**ABHD12 – Lysophosphatidylserine lipase ABHD12, Macaca fascicularis [Q4R766]**

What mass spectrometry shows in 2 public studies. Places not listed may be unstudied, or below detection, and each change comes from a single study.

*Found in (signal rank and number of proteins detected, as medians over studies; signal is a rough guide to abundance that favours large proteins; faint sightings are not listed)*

• spinal cord | #2300 of 5200 (1 study)
• cerebral cortex | #2400 of 5300 (1 study)
• liver | #2700 of 4300 (1 study)